Arabidopsis thaliana CTPA2, Carboxyl-terminal-processing peptidase 2, chloroplastic

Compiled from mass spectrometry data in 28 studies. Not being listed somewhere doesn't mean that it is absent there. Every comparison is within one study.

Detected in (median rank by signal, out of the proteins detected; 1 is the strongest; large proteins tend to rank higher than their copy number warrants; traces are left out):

leaf epidermis  #1500 of 3700 (1 study)
leaf epidermis (Arabidopsis thaliana with Fusarium graminearum)  #1500 of 3600 (1 study)
leaf  #1700 of 2900 (8 studies, middle half 1400 to 1700)
seedling  #2300 of 5400 (8 studies, middle half 2100 to 2400)
shoot  #2800 of 4400 (3 studies, 1600 to 2800)
whole plant  #3000 of 4900 (3 studies, 2300 to 4900)
rosette  #3000 of 4600 (2 studies, 2500 to 3500)
seed  #4400 of 7800 (1 study)

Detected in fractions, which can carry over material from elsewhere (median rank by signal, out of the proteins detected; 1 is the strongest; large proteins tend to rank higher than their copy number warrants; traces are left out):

shoot, thylakoids  #430 of 2600 (1 study)

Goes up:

pNHP2 line vs wild type, in leaves of 28-day-old Arabidopsis thaliana plants: 3.9-fold (n=3)
24 h white light vs 0 h (etiolated), in whole seedlings of Arabidopsis thaliana Col-0 grown 3 days in the dark: 3.1-fold (n=3)
48 h white light vs 0 h (etiolated), in whole seedlings of Arabidopsis thaliana Col-0 grown 3 days in the dark: 5.5-fold (n=3)
72 h white light vs 0 h (etiolated), in whole seedlings of Arabidopsis thaliana Col-0 grown 3 days in the dark: 3.8-fold (n=3)
96 h white light vs 0 h (etiolated), in whole seedlings of Arabidopsis thaliana Col-0 grown 3 days in the dark: 4.7-fold (n=3)

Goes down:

8 h high light vs normal light, in leaves of 5-week-old Arabidopsis thaliana Col-0 plants: 1.7-fold (n=4)
proUBQ10::sfGFP-MfnG (OMY-producing) vs wild type, in shoots of 14-day-old Arabidopsis thaliana seedlings grown on MS Gelzan plates: 1.7-fold (n=3)
carbon starvation vs control with carbon, in atg5 knockout, in Arabidopsis thaliana plants: 1.8-fold (n=4)
nitrogen starvation vs control with nitrogen, in atg5 knockout, in Arabidopsis thaliana plants: 1.6-fold (n=4)
carbon starvation vs control with carbon, in atg8 nine-gene mutant, in Arabidopsis thaliana plants: 1.7-fold (n=4)